**Mus musculus Slc16a13 (Monocarboxylate transporter 13)**

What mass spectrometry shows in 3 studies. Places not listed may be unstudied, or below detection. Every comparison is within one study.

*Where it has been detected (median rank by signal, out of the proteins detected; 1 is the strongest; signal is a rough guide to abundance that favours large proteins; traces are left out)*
kidney — no. 4600 of 7000 (2 studies, 4600 to 4700)

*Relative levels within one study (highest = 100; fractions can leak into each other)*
fractions of 4T1 cells: small extracellular vesicles 100, motile vesicles 34, 2800 g pellet 17, large extracellular vesicles 16, down to blebbisomes 11

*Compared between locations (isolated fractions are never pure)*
MoVes vs small EVs — extracellular vesicles from mouse 4T1 breast cancer cells — 2.5× lower (n=3)
MoVes vs large EVs — extracellular vesicles from mouse 4T1 breast cancer cells — 1.8× higher (n=3)